# KIAA1614 (Uncharacterized protein KIAA1614), Homo sapiens

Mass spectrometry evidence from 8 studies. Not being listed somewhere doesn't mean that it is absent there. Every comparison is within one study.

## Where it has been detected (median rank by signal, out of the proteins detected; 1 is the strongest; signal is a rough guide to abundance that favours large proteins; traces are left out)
* iPSC-derived neural stem cells — no. 150 of 1500 (1 study)
* iPSC-derived neural stem cells (Homo sapiens with Dengue virus) — no. 220 of 1500 (1 study)
* 2-cell embryo — no. 690 of 6100 (1 study)
* germinal vesicle oocytes — no. 770 of 6000 (1 study)
* iPSC-derived neural stem cells (Homo sapiens with Zika virus) — no. 430 of 1500 (1 study)
* blastocyst — no. 870 of 5800 (1 study)
* epidermal keratinocytes — no. 770 of 3400 (2 studies, 89 to 1500)
* D283 Med cells — no. 3200 of 9600 (1 study)

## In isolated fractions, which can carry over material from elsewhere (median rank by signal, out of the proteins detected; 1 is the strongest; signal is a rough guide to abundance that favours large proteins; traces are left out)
* HEK293 cells, soluble fraction — no. 760 of 4200 (1 study)

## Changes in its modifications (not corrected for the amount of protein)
* S1107 phosphorylation (Q5VZ46): 10% serum (10 min) vs untreated [human cardiac myocytes (HCM) in culture]: 1.6× lower (n=4)
* S1115 phosphorylation (Q5VZ46): 10% serum (10 min) vs untreated [human cardiac myocytes (HCM) in culture]: 270× higher (n=4)
* S518 phosphorylation (Q5VZ46): Prostetin (250 nM, 1 h) vs DMSO, both stimulated with bFGF [human D425 medulloblastoma cells]: 1.6× lower (n=3)
* S578 phosphorylation (Q5VZ46): bFGF (50 ng/ml, 5 min) vs PBS, both with DMSO pretreatment [human D425 medulloblastoma cells]: 1.3× higher (n=3)
* Y1027 phosphorylation (Q5VZ46): 10% serum (10 min) vs untreated [human cardiac myocytes (HCM) in culture]: 2.4× higher (n=4)